Irf5 Interferon regulatory factor 5 in Rattus norvegicus [A0A8I5YBA0]

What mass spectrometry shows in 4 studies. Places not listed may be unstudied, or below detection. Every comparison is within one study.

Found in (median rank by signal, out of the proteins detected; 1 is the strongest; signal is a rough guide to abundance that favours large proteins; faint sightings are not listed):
• NR8383 cells; no. 2400 of 6000 (1 study)

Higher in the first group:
• hippocampus of 8.5-month-old male rats | NHE6 knockout vs wild type | 1.4× (n=7)
• lung tissue of rats | 3 h after oleic acid vs before treatment | 1.7× (n=3)
• primary cells from DMBA-induced mammary tumours of female Wistar rats, expanded in culture | 3D spheroid culture vs 2D monolayer culture | 3.7× (n=5)